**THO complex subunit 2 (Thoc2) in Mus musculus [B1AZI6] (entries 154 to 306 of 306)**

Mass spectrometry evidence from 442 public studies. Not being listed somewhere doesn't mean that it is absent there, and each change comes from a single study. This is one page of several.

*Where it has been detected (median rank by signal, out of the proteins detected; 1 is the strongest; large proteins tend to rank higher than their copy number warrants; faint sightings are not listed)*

* glomerulus | rank 2200 of 4200 (3 studies, 1700 to 2300)
* gastric epithelial cells | rank 2300 of 4400 (1 study)
* RAW264.7 cells (Mus musculus with Streptococcus suis) | rank 1800 of 2800 (1 study)
* hippocampal neurons | rank 3000 of 7300 (2 studies, 2900 to 3000)
* hematopoietic progenitor cells | rank 2800 of 6600 (1 study)
* brain | rank 2800 of 6500 (14 studies, middle half 2400 to 3200)
* large intestine | rank 3000 of 7300 (1 study)
* splenic red pulp macrophages | rank 2800 of 6400 (1 study)
* striatum | rank 3100 of 7700 (2 studies, 2000 to 4200)
* peritoneal mast cells | rank 2400 of 4700 (1 study)
* Hoxb8 progenitor cells | rank 2500 of 4800 (1 study)
* cancer-associated fibroblasts | rank 2700 of 5500 (1 study)
* liver | rank 2800 of 5900 (40 studies, middle half 2300 to 3200)
* pre-B cells | rank 2000 of 3100 (1 study)
* proximal colon | rank 2800 of 5900 (1 study)
* distal colon | rank 2900 of 6000 (1 study)
* skeletal muscle | rank 3200 of 7500 (2 studies, 3200 to 3300)
* round spermatids | rank 3000 of 6100 (2 studies, 2500 to 3400)
* dorsal root ganglion | rank 3500 of 8800 (2 studies, 2700 to 4400)
* small intestine epithelium | rank 2500 of 4200 (2 studies, 2400 to 2600)
* prefrontal cortex | rank 3000 of 6300 (2 studies, 2400 to 3700)
* thalamus | rank 3600 of 8800 (1 study)
* pericytes | rank 2700 of 5000 (1 study)
* cortex | rank 3200 of 6700 (1 study)
* heart left ventricle | rank 2800 of 5100 (2 studies, 2400 to 3100)
* sperm | rank 2500 of 4200 (1 study)
* diaphragm | rank 3100 of 6100 (1 study)
* intestine | rank 3400 of 7600 (3 studies, 2100 to 3900)
* Hoxb8-derived macrophages | rank 2800 of 5100 (2 studies, 2800 to 2900)
* calvaria | rank 2800 of 4600 (1 study)
* lung adenocarcinoma cells | rank 3000 of 5500 (1 study)
* small cell lung cancer cells | rank 3100 of 5700 (1 study)
* right ventricle | rank 2900 of 4900 (1 study)
* forepaw | rank 2400 of 3500 (1 study)
* cerebellum | rank 3300 of 6600 (5 studies, 2800 to 3500)
* heart | rank 3100 of 5600 (4 studies, 2700 to 3400)
* peritoneal macrophages | rank 3400 of 6800 (1 study)
* thoracic aorta | rank 3700 of 7900 (1 study)
* hippocampus | rank 3500 of 6600 (11 studies, middle half 2600 to 4000)
* subcutaneous white adipose tissue | rank 3600 of 7100 (2 studies)
* quadriceps muscle | rank 2700 of 4000 (1 study)
* Hoxb8-derived neutrophils | rank 2700 of 3900 (1 study)
* cultured microglia | rank 3600 of 7000 (1 study)
* mini-oocytes | rank 3400 of 6000 (1 study)
* left ventricle | rank 3000 of 4800 (1 study)
* kidney tubules | rank 3500 of 6100 (2 studies, 2400 to 4600)
* nucleus pulposus | rank 2900 of 4300 (1 study)
* forearm bone | rank 3600 of 6400 (1 study)
* Hepa 1-6 cells | rank 4000 of 7800 (1 study)
* peritoneal exudate cells | rank 3200 of 4700 (1 study)
* mast cells | rank 3700 of 6600 (1 study)
* aorta | rank 3200 of 4600 (2 studies, 3100 to 3300)
* brown adipose tissue | rank 3400 of 5400 (4 studies, 2400 to 4300)
* pancreatic epithelial cells | rank 3500 of 5400 (1 study)
* gonadal adipose tissue | rank 3800 of 6400 (1 study)
* MII oocytes | rank 3500 of 5200 (2 studies, 3400 to 3500)
* visceral adipose tissue | rank 4500 of 8700 (1 study)
* gonadal white adipocytes | rank 4200 of 7600 (1 study)
* subcutaneous adipose tissue | rank 4500 of 8700 (1 study)
* pelvis | rank 3800 of 6100 (1 study)
* primary neurons | rank 4600 of 9200 (1 study)
* spinal cord | rank 4000 of 6900 (1 study)
* femur | rank 3800 of 6200 (1 study)
* sciatic nerve | rank 4100 of 7100 (2 studies, 4100 to 4200)
* late 1-cell embryo | rank 3600 of 5200 (2 studies, 3600 to 3700)
* pancreatic cancer cells | rank 4200 of 7100 (1 study)
* cerebral cortex | rank 4200 of 6800 (5 studies, 1300 to 4700)
* pancreas | rank 4500 of 7400 (2 studies, 4500 to 4600)

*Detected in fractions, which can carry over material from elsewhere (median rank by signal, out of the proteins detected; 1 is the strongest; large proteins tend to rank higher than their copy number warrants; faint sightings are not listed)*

* forebrain excitatory neurons, nucleus | rank 140 of 2100 (1 study)
* embryonic fibroblasts, chromatin gradient fraction 2 | rank 210 of 1900 (1 study)
* liver, pericentric heterochromatin | rank 230 of 2100 (1 study)
* liver, nucleus | rank 310 of 2800 (1 study)
* pluripotent stem cells, chromatin | rank 450 of 5600 (1 study)
* brain, pericentric heterochromatin | rank 370 of 2800 (1 study)
* embryonic stem cells, nuclear extract | rank 410 of 3200 (2 studies, 350 to 460)
* mesothelial cells, membranes | rank 590 of 6000 (1 study)
* embryonic stem cells, nucleus | rank 500 of 4200 (3 studies, 290 to 1300)
* leptotene/zygotene spermatocytes, chromatin | rank 350 of 1700 (1 study)
* embryonic stem cells, chromatin | rank 590 of 3500 (5 studies, 470 to 920)
* brain, nucleus | rank 640 of 3100 (1 study)
* early differentiated embryonic stem cells, chromatin | rank 760 of 4200 (1 study)
* neocortex, 80S ribosomes | rank 610 of 2200 (1 study)
* iKras PDAC cells, RNA-bound proteins (OOPS interface) | rank 630 of 2200 (1 study)
* C2C12 cells, nucleus | rank 1200 of 5800 (1 study)
* epiblast stem cells, chromatin | rank 980 of 4000 (1 study)
* bone marrow, membranes | rank 1600 of 8500 (1 study)
* stem cells, chromatin | rank 1200 of 4600 (1 study)
* small intestinal epithelial cells, membranes | rank 1800 of 6400 (1 study)

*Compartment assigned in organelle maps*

* nucleus, non-chromatin | E14TG2a cells

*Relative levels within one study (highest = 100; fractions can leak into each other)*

* blastocyst 100, morula 59, 8-cell embryo 53, MII oocytes 49, down to late 2-cell embryo 31
* microglia 100, BV-2 cells 32, cultured microglia 20
* bone marrow 100, spleen 95, small intestine 72, stomach 63, down to gonadal adipose tissue 37
* paw skin 100, dorsal root ganglion 40, sciatic nerve 25, dorsal spinal cord 24
* fractions of neural stem cells: nucleus 100, whole 8, cytosol 6
* fractions of 4T1 cells: small extracellular vesicles 100, 2800 g pellet 48, large extracellular vesicles 43, blebbisomes 20

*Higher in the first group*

* blastocysts from C57BL/6J female x PWK/PhJ male mice, cultured in vitro from 8-cell embryos vs full-grown oocytes of C57BL/6J female mice; blastocyst vs full-grown oocyte: quantified only in Blastocyst (n=2)
* EpCAM+ colonic epithelial cells sorted from distal colon of C57BL/6 mice; wild-type C. rodentium-attached cells (6 dpi) vs uninfected: 1.4× (n=3)
* EpCAM+ colonic epithelial cells sorted from distal colon of C57BL/6 mice; CRM12 C. rodentium-attached cells (6 dpi) vs uninfected: 1.5× (n=3)
* epididymal visceral white adipose tissue of mice; 4 weeks high-fat diet then 4 weeks chow vs 8 weeks regular chow: 2.9× (n=5)
* liver of adult male B6129SF1/J mice; Western diet with sugar water vs low-fat control diet: 1.8× (n=10)
* lung tissue of mice; bleomycin vs saline, in Vcan heterozygous mice: 1.9× (n=3)
* mouse embryonic fibroblast (MEF) cells; osmotic stress (sucrose 450 mosm/L, 24 h) vs control medium, both mock transfected: 1.5× (n=5)
* mouse embryonic fibroblast (MEF) cells; osmotic stress (sucrose 450 mosm/L, 24 h) vs control medium, both Bpgm knockdown: 1.7× (n=5)
* oocytes isolated from mouse ovaries; postnatal day 5 vs day 2: 1.6× (n=6)
* oocytes isolated from mouse ovaries; postnatal day 15 vs day 10: 4.1× (n=6)
* primary hepatocytes isolated from liver of adult male C57BL/6NTac mice and 2D-cultured vs liver of adult male C57BL/6NTac mice; 24 h 2D culture of primary hepatocytes vs whole liver: 2.2× (n=8)

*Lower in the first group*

* brain of C57BL/6J mice; 4 weeks vs 1 week of age: 2.1× (n=9)
* kidney of C57BL/6J mice; 4 weeks vs 1 week of age: 1.7× (n=10)
* cultured primary mouse mast cells; IgE and IL-4 vs untreated: 1.5× (n=4)
* pancreatic islets of female mice; beta-cell Vps41 knockout vs floxed control: 1.7× (n=3)

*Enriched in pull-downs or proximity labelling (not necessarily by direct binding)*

* streptavidin pull-downs of EdU-labelled DNA-bound proteins from murine polyomavirus-infected C57 mouse embryonic fibroblasts; EdU pulse vs DMSO control, harvested immediately: 11× (n=5)
* anti-GFP pull-downs from nuclear extracts of mouse E14 embryonic stem cells; SPIC-GFP pull-down vs wild-type control pull-down, 2i inhibitors and LIF for 3 days: 7.4× (n=3)
* ChIP pull-downs of crosslinked chromatin from mouse liver; TRF2 ChIP vs IgG ChIP: 7.2× (n=4)
* anti-KLF5 and control IgG immunoprecipitations from mouse trophoblast stem cells; KLF5 antibody pull-down vs IgG control: quantified only in TSC KLF5 (n=3)

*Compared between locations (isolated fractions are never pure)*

* Mus musculus; brain capillary fraction vs whole brain lysate: 2.8× higher (n=4)
* Mus musculus; isolated brain endothelial cells vs full brain tissue: 12× higher (n=4)
* Mus musculus; cerebellum vs frontal cortex: 1.7× higher (n=8)
* Mus musculus; GFP-positive interneurons vs GFP-negative cells, both from sham mice: 1.5× higher (n=6)
* Mus musculus; GFP-positive interneurons vs GFP-negative cells, both sham: 2.4× higher (n=6)
* Mus musculus; dentate gyrus granule cells vs CA pyramidal cells: 7.1× higher (n=2)
* fractions of E14 mouse embryonic stem cells; nuclear extract vs cytosolic fraction: 8.2× higher (n=2)
* Mus musculus; villi vs crypts, both pair-fed: 1.6× lower (n=7)
* Mus musculus; kidney vs brain: 1.5× higher (n=2)
* Mus musculus nuclear extract; kidney vs liver, ZT4: 1.8× lower (n=3)
* Mus musculus; liver vs brain: 1.6× higher (n=2)
* Mus musculus nuclear extract; lung vs liver, ZT7: 2× lower (n=3)
* mouse neural stem cells; nucleus vs whole cell input: 12× higher (n=4)
* mouse neural stem cells; nucleus vs cytosol: 17× higher (n=4)
* Mus musculus; outer nuclear layer vs photoreceptor segments, in control mice: 5.7× higher (n=6)
* Mus musculus T-cell blasts; TIS vs parental cell lysate: 2.8× lower (n=3)
* Mus musculus T-cell blasts; exosomes vs parental cell lysate: 8.2× lower (n=3)
* Mus musculus T-cell blasts; TIS vs parental cell lysate: 2.3× lower (n=3)
* Mus musculus T-cell blasts; exosomes vs parental cell lysate: 1.6× lower (n=3)

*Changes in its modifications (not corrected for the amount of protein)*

* S1217 phosphorylation (B1AZI6): mouse Ba/F3 pro-B cells expressing JAK2; JAK2 V617F vs wild-type JAK2, both untreated: 2.9× higher (n=4)
* S1217 phosphorylation (B1AZI6): mouse Ba/F3 pro-B cells expressing JAK2; EPO vs untreated, wild-type JAK2: 3.5× higher (n=4)
* S1219 phosphorylation (B1AZI6): mouse Ba/F3 pro-B cells expressing JAK2; JAK2 V617F vs wild-type JAK2, both untreated: 3.4× higher (n=4)
* S1219 phosphorylation (B1AZI6): mouse Ba/F3 pro-B cells expressing JAK2; EPO vs untreated, wild-type JAK2: 2× higher (n=4)
* S1219 phosphorylation (B1AZI6): mouse Ba/F3 pro-B cells expressing JAK2; ruxolitinib and EPO vs EPO alone, wild-type JAK2: 1.7× lower (n=4)
* S1219 phosphorylation (B1AZI6): mouse Ba/F3 pro-B cells expressing JAK2 V617F; MEK inhibitor vs DMSO: 3.5× higher (n=4)
* S1219 phosphorylation (B1AZI6): cortex of 4-6 week-old mice; TrkC D240A;D242A knock-in vs wild type: 1.6× lower (n=4)
* S1219 phosphorylation (B1AZI6): quiescent primary lung fibroblasts from mice, grown to confluence in culture; 450 mOsm/l medium vs 350 mOsm/l control, both at 37 °C: 1.7× lower (n=2)
* S1219 phosphorylation (B1AZI6): quiescent primary lung fibroblasts from mice, grown to confluence in culture; 32 °C vs 37 °C, both in 350 mOsm/l medium: 1.3× higher (n=2)
* S1222 phosphorylation (B1AZI6): quiescent primary lung fibroblasts from mice, grown to confluence in culture; 450 mOsm/l medium vs 350 mOsm/l control, both at 37 °C: 1.6× lower (n=2)
* S1393 phosphorylation (B1AZI6): mouse NIH3T3 cell clones stably expressing human Erk1; day 3 vs day 1 after plating, wild-type Erk1: 3.3× lower (n=3)
* S1393 phosphorylation (B1AZI6): mouse NIH3T3 cell clones stably expressing human Erk1; day 3 vs day 1 after plating, Erk1 R84H: 2.3× lower (n=3)
* S1417 phosphorylation (B1AZI6): cortex of 4-6 week-old mice; TrkC D240A;D242A knock-in vs wild type: 1.8× lower (n=4)
* S1486 phosphorylation (B1AZI6): cortex of 4-6 week-old mice; TrkC D240A;D242A knock-in vs wild type: 1.3× lower (n=4)
* S1514 phosphorylation (B1AZI6): mouse Ba/F3 pro-B cells expressing JAK2; EPO vs untreated, wild-type JAK2: 1.7× lower (n=4)
* S1516 phosphorylation (B1AZI6): quiescent primary lung fibroblasts from mice, grown to confluence in culture; 32 °C vs 37 °C, both in 350 mOsm/l medium: 1.4× lower (n=2)
* T1285 phosphorylation (B1AZI6): mouse Ba/F3 pro-B cells expressing JAK2; EPO vs untreated, wild-type JAK2: 2.2× lower (n=4)
* T1289 phosphorylation (B1AZI6): mouse Ba/F3 pro-B cells expressing JAK2; EPO vs untreated, wild-type JAK2: 2.3× lower (n=4)
* T1289 phosphorylation (B1AZI6): ULK1/ULK2 double knockout mouse embryonic fibroblasts; HBSS starvation (1 h) vs fed DMEM, in ULK1-re-expressing cells: 2.4× higher (n=5)
* T1423 phosphorylation (B1AZI6): mouse 3T3-L1 adipocytes differentiated in culture; TNF vs untreated, both insulin-stimulated: 5.2× higher (n=4)